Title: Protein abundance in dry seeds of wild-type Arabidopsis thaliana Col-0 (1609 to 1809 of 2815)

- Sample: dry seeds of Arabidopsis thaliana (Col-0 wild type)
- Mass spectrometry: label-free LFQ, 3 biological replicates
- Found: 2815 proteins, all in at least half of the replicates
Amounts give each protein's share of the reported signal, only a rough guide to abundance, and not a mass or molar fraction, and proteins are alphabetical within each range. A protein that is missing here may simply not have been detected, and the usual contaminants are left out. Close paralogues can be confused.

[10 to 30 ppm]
- AAE1 Butanoate--CoA ligase AAE1 [F4HUK6]
- AAE7 Acetate/butyrate--CoA ligase AAE7, peroxisomal [Q8VZF1]
- ADG2 Glucose-1-phosphate adenylyltransferase large subunit 1, chloroplastic [P55229]
- AGAL1 Alpha-galactosidase 1 [Q9FT97]
- AKHSDH1 Bifunctional aspartokinase/homoserine dehydrogenase 1, chloroplastic [Q9SA18]
- ALY1 THO complex subunit 4A [Q8L773]
- ALY2 THO complex subunit 4B [Q8L719]
- AP4M AP-4 complex subunit mu [Q9SB50]
- APP1 Aminopeptidase P1 [F4JQH3]
- APXT L-ascorbate peroxidase T, chloroplastic [Q42593]
- At1g07790/At3g46030 Histone H2B.1 [Q9LQQ4]
- At1g11360 UspA domain-containing protein [AT1G11360]
- At1g21065 Uncharacterized protein At1g21065 [AT1G21065]
- At1g23440 (thale cress) hypothetical protein [AT1G23440]
- At1g31760 DM2 domain-containing protein [AT1G31760]
- At1g32220 Uncharacterized protein At1g32220, chloroplastic [Q9FVR6]
- At1g33490 E3 ubiquitin-protein ligase [AT1G33490]
- At1g41830 SKU5-similar 6,SKU5 SIMILAR 6 [AT1G41830]
- At1g55265 Uncharacterized protein [AT1G55265]
- At1g62020 Coatomer subunit alpha-1 [Q94A40]
- At1g67350 At1g67350 [AT1G67350]
- At1g71250 GDSL esterase/lipase At1g71250 [Q9FVV1]
- At2g20280 Zinc finger CCCH domain-containing protein 21 [Q9SK74]
- At2g20690 Riboflavin synthase [AT2G20690]
- At2g20760 Clathrin light chain 1 [Q9SKU1]
- At2g21250 NAD(P)-linked oxidoreductase superfamily protein [AT2G21250]
- At2g25280 Protein MEMO1 [AT2G25280]
- At2g26210 Uncharacterized protein At2g26210 [AT2G26210]
- At2g27680 At2g27680/F15K20.22 [AT2G27680]
- At2g31390/At1g06020 Probable fructokinase-1 [Q9SID0]
- At2g35605 (thale cress) hypothetical protein [AT2G35605]
- At2g44640 Expressed protein [AT2G44640]
- At3g01520 Universal stress protein A-like protein [Q8LGG8]
- At3g02760 Histidine--tRNA ligase, cytoplasmic [F4IYF8]
- At3g04600 Tryptophan--tRNA ligase, cytoplasmic [Q9SR15]
- At3g05190 Branched-chain-amino-acid aminotransferase-like protein 1 [Q8W0Z7]
- At3g07300 Translation initiation factor eIF2B subunit beta [AT3G07300]
- At3g08740 Elongation factor P (EF-P) family protein [AT3G08740]
- At3g10130 Heme-binding-like protein At3g10130, chloroplastic [Q9SR77]
- At3g13860 Chaperonin CPN60-like 2, mitochondrial [Q93ZM7]
- At3g15360 Thioredoxin M4, chloroplastic [Q9SEU6]
- At3g19240 Dem protein [AT3G19240]
- At3g20820 Leucine-rich repeat-containing N-terminal plant-type domain-containing protein [AT3G20820]
- At3g21400 Dynein beta chain, ciliary protein [AT3G21400]
- At3g22290 Endoplasmic reticulum vesicle transporter protein [AT3G22290]
- At3g25290 Cytochrome b561 and DOMON domain-containing protein At3g25290 [Q9LSE7]
- At3g26770 Alcohol dehydrogenase-like protein [AT3G26770]
- At3g27570 AT3g27570/MMJ24_12 [AT3G27570]
- At3g54440 beta-galactosidase [AT3G54440]
- AT3G55220.1 spliceosome-associated protein 130 b,Arabidopsis thaliana spliceosome-associated protein 130 b
- At4g10300 (S)-ureidoglycine aminohydrolase cupin domain-containing protein [AT4G10300]
- At4g11040 Probable protein phosphatase 2C 54 [Q9T010]
- At4g13180 Uncharacterized protein [AT4G13180]
- At4g16800 Probable enoyl-CoA hydratase 2, mitochondrial [F4JML5]
- At4g20830 Berberine bridge enzyme-like 19 [Q9SVG4]
- AT4G29260.1
- At4g29480 (thale cress) hypothetical protein [AT4G29480]
- At4g30600 AT4g30600/F17I23_60 [AT4G30600]
- At4g31860 Probable protein phosphatase 2C 60 [Q9SZ53]
- At4g36210 Transmembrane/coiled-coil protein (DUF726) [AT4G36210]
- At5g01390 J domain-containing protein [AT5G01390]
- At5g06830 CDK5RAP3 protein homolog [Q9FG23]
- At5g07330 (thale cress) hypothetical protein [AT5G07330]
- At5g11900 Translation machinery-associated protein 22 [AT5G11900]
- At5g13030 Selenoprotein O [AT5G13030]
- AT5G16660.2
- AT5G17710.3 embryo defective 1241
- At5g20940 beta-glucosidase [AT5G20940]
- At5g24490 30S ribosomal protein [AT5G24490]
- At5g36230 ARM repeat superfamily protein [AT5G36230]
- AT5G42090.1
- At5g47330 Uncharacterized protein [AT5G47330]
- At5g62130 Post-GPI attachment to proteins factor 3 [AT5G62130]
- atpF ATP synthase subunit b, chloroplastic [P56759]
- BAG7 BAG family molecular chaperone regulator 7 [Q9LVA0]
- BET11 Bet1-like SNARE 1-1 [Q9M2J9]
- BGAL8 Beta-galactosidase 8 [Q9SCV4]
- BIG Auxin transport protein BIG [Q9SRU2]
- BIG5 Brefeldin A-inhibited guanine nucleotide-exchange protein 5 [F4IXW2]
- CATHB2 Cathepsin B-like protease 2 [Q93VC9]
- CDA1 Cytidine deaminase 1 [O65896]
- CIB22 NADH dehydrogenase [ubiquinone] 1 beta subcomplex subunit 9 [Q945M1]
- CLB Calcium-dependent lipid-binding protein [Q9LEX1]
- CLC2 Clathrin light chain 2 [O04209]
- CLPR1 ATP-dependent Clp protease proteolytic subunit-related protein 1, chloroplastic [Q9XJ35]
- COQ3 Ubiquinone biosynthesis O-methyltransferase, mitochondrial [O49354]
- CPEFG Elongation factor G, chloroplastic [Q9SI75]
- CPK6/CPK5/CPK26 Calcium-dependent protein kinase 6 [Q38872]
- CSN3 COP9 signalosome complex subunit 3 [Q8W575]
- CSN4 COP9 signalosome complex subunit 4 [Q8L5U0]
- CUL1 Cullin-1 [Q94AH6]
- CYP19-2 Peptidyl-prolyl cis-trans isomerase CYP19-2 [Q9SKQ0]
- CYP19-4 Peptidyl-prolyl cis-trans isomerase CYP19-4 [Q8LDP4]
- DCI1 Delta(3,5)-Delta(2,4)-dienoyl-CoA isomerase, peroxisomal [Q9FHR8]
- DPE2 4-alpha-glucanotransferase DPE2 [Q8RXD9]
- DRG3 Developmentally-regulated G-protein 3 [Q9SVA6]
- DWF5 7-dehydrocholesterol reductase [Q9LDU6]
- E1 ALPHA Pyruvate dehydrogenase E1 component subunit alpha-1, mitochondrial [P52901]
- E1-BETA-2/PDH-E1 BETA Pyruvate dehydrogenase E1 component subunit beta-3, chloroplastic [O64688]
- EIF4B1 Eukaryotic translation initiation factor 4B1 [Q9LIN5]
- EMB1144 Chorismate synthase, chloroplastic [P57720]
- EMB3004 Bifunctional 3-dehydroquinate dehydratase/shikimate dehydrogenase, chloroplastic [Q9SQT8]
- FACE1 CAAX prenyl protease 1 homolog [Q8RX88]
- FAP3 Fatty-acid-binding protein 3, chloroplastic [Q9C8L2]
- FAX2 Protein FATTY ACID EXPORT 2, chloroplastic [Q94A32]
- FKBP15-1 Peptidyl-prolyl cis-trans isomerase FKBP15-1 [Q38935]
- GAMMACA3 Gamma carbonic anhydrase 3, mitochondrial [Q94AU7]
- GLPK Glycerol kinase [Q9M8L4]
- GLT1 Glutamate synthase 1 [NADH], chloroplastic [Q9LV03]
- GSA1 Glutamate-1-semialdehyde 2,1-aminomutase 1, chloroplastic [P42799]
- GSH2 Glutathione synthetase, chloroplastic [P46416]
- GSTF8 Glutathione S-transferase F8, chloroplastic [Q96266]
- GYRBM/GYRBC DNA gyrase subunit B, mitochondrial [Q94BZ7]
- HEMB1 Delta-aminolevulinic acid dehydratase 1, chloroplastic [Q9SFH9]
- HIPL1 HIPL1 protein [Q9SSG3]
- HIPP27 Heavy metal-associated isoprenylated plant protein 27 [Q67ZW1]
- HISN1B ATP phosphoribosyltransferase 2, chloroplastic [Q8GSJ1]
- HISN4 Imidazole glycerol phosphate synthase hisHF, chloroplastic [Q9SZ30]
- HISN5A Imidazoleglycerol-phosphate dehydratase 1, chloroplastic [P34047]
- HISN8 Histidinol dehydrogenase, chloroplastic [Q9C5U8]
- HPR3 Glyoxylate/hydroxypyruvate reductase HPR3 [Q9LE33]
- HSD6 11-beta-hydroxysteroid dehydrogenase-like 6 [Q9LUE4]
- HSP90-5 Heat shock protein 90-5, chloroplastic [Q9SIF2]
- IDH5 Isocitrate dehydrogenase [NAD] catalytic subunit 5, mitochondrial [Q945K7]
- IMPA1 Importin subunit alpha-1 [Q96321]
- KIN2 Stress-induced protein KIN2 [P31169]
- LAP2 Leucine aminopeptidase 2, chloroplastic [Q944P7]
- LTP3 Non-specific lipid-transfer protein 3 [Q9LLR7]
- LTP6 Non-specific lipid-transfer protein 6 [Q9LDB4]
- METK4 S-adenosylmethionine synthase 4 [Q9LUT2]
- MIC60 MICOS complex subunit MIC60, mitochondrial [Q9ASV5]
- MIRO1 Mitochondrial Rho GTPase 1 [Q8RXF8]
- MTV1 Protein MODIFIED TRANSPORT TO THE VACUOLE 1 [Q9C5H4]
- NAT5 Nucleobase-ascorbate transporter 5 [Q8RWE9]
- NCBP Eukaryotic translation initiation factor NCBP [Q9FK59]
- NCL Sodium/calcium exchanger NCL [Q8L636]
- NPF7.2 Protein NRT1/ PTR FAMILY 7.2 [Q8GXN2]
- NUP50A Nuclear pore complex protein NUP50A [Q9C829]
- OEP163 Outer envelope pore protein 16-3, chloroplastic/mitochondrial [O48528]
- PA200 Proteasome activator subunit 4 [F4JC97]
- PATL1 Patellin-1 [Q56WK6]
- PBD1 Proteasome subunit beta type-2-A [O23714]
- PDIL5-2 Protein disulfide-isomerase 5-2 [Q94F09]
- PECT1 Ethanolamine-phosphate cytidylyltransferase [Q9ZVI9]
- PEN6 Seco-amyrin synthase [Q9SYN1]
- petD Cytochrome b6-f complex subunit 4 [P56774]
- PETs Polyprotein of EF-Ts, chloroplastic [Q9SZD6]
- PFD5 Prefoldin subunit 5 [P57742]
- PHOS34 Universal stress protein PHOS34 [Q8L4N1]
- PIMT1 Protein-L-isoaspartate O-methyltransferase 1 [Q42539]
- PIMT2 Protein-L-isoaspartate O-methyltransferase 2 [Q64J17]
- PME32 Probable pectinesterase/pectinesterase inhibitor 32 [Q9LXK7]
- PMM Phosphomannomutase [O80840]
- PP2A5 Serine/threonine-protein phosphatase PP2A-5 catalytic subunit [O04951]
- PPL1 PsbP-like protein 1, chloroplastic [P82538]
- PSAF Photosystem I reaction center subunit III, chloroplastic [Q9SHE8]
- psbE Cytochrome b559 subunit alpha [P56779]
- PSL5 Probable glucan 1,3-alpha-glucosidase [Q9FN05]
- PURA Adenylosuccinate synthetase, chloroplastic [Q96529]
- PUX10 Plant UBX domain-containing protein 10 [Q9M0N1]
- PYD3 Beta-ureidopropionase [Q8H183]
- RABD2B Ras-related protein RABD2b [Q9FPJ4]
- RAD23A Probable ubiquitin receptor RAD23a [Q84L32]
- RAE1 Protein RAE1 [Q38942]
- RGP3 UDP-arabinopyranose mutase 3 [O22666]
- RH37 DEAD-box ATP-dependent RNA helicase 37 [Q84W89]
- RIN1 RuvB-like protein 1 [Q9FMR9]
- RNJ Ribonuclease J [Q84W56]
- RPL1 Large ribosomal subunit protein uL1c [Q9LY66]
- RPL5 Large ribosomal subunit protein uL5c [O04603]
- RPL9 Large ribosomal subunit protein bL9c [P25864]
- RPL9D Large ribosomal subunit protein uL6x [Q9SZX9]
- RPP2C Large ribosomal subunit protein P2x [Q9LH85]
- RPS7B Small ribosomal subunit protein eS7y [Q9M885]
- RRF Ribosome-recycling factor, chloroplastic [Q9M1X0]
- SBP2 Selenium-binding protein 2 [Q93WN0]
- SBT1.8 Subtilisin-like protease SBT1.8 [Q9ZUF6]
- SCPL5 Serine carboxypeptidase-like 5 [Q9CAU2]
- SEC24B Protein transport protein SEC24 B [Q9M291]
- SGR1/SGR2 Magnesium dechelatase SGR1, chloroplastic [O82741]
- SMT2 24-methylenesterol C-methyltransferase 2 [Q39227]
- SNX2A Sorting nexin 2A [Q8L5Z7]
- SRP-54C/SRP-54A Signal recognition particle subunit SRP54 3 [P49967]
- SS3 Starch synthase 3, chloroplastic/amyloplastic [F4IAG2]
- SSL4 Protein STRICTOSIDINE SYNTHASE-LIKE 4 [Q9SD07]
- STT3A Dolichyl-diphosphooligosaccharide--protein glycosyltransferase subunit STT3A [Q93ZY3]
- TET4 Tetraspanin-4 [Q9LSS4]
- TFCA Tubulin-folding cofactor A [O04350]
- TIC21 Protein TIC 21, chloroplastic [Q9SHU7]
- TL17 Thylakoid lumenal 17.4 kDa protein, chloroplastic [P81760]
- TMN7/TMN6 Transmembrane 9 superfamily member 7 [Q9LIC2]
- TMN9 Transmembrane 9 superfamily member 9 [Q9C5N2]
- TOC159 Translocase of chloroplast 159, chloroplastic [O81283]
- TOC34 Translocase of chloroplast 34, chloroplastic [Q38906]
- TUBB5/TUBB1 Tubulin beta-5 chain [P29513]
- UBC4/UBC5 Ubiquitin-conjugating enzyme E2 4 [P42748]
- UEV1D Ubiquitin-conjugating enzyme E2 variant 1D [Q9SVD7]
- UGT91B1 UDP-glycosyltransferase 91B1 [Q9LSM0]
- USP UDP-sugar pyrophosphorylase [Q9C5I1]
- VPS35C Vacuolar protein sorting-associated protein 35C [A8R7K9]
- VSR3 Vacuolar-sorting receptor 3 [O80977]